Title: STAT1 – Signal transducer and activator of transcription in Canis lupus

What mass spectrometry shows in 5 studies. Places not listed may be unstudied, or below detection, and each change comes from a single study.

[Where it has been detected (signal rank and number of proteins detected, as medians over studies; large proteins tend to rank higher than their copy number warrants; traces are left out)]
- endothelial colony-forming cells	no. 1300 of 7200 (1 study)
- mammary tumor	no. 950 of 2000 (1 study)
- SI-6 cells (Canis lupus familiaris with Influenza A virus)	no. 940 of 1300 (1 study)

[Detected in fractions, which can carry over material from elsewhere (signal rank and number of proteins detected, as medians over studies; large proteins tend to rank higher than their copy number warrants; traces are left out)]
- duodenum, mucus	no. 700 of 3300 (1 study)
- jejunum, mucus	no. 720 of 3500 (1 study)
- ileum, mucus	no. 840 of 3100 (1 study)
- distal colon, mucus	no. 1000 of 3600 (1 study)

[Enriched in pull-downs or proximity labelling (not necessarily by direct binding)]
- streptavidin pull-downs of APEX2 proximity-labelled proteins from MDCK-II cells; Pals1-APEX2-EGFP with H2O2 (0 min) vs no-peroxide control: 7.5× (n=3)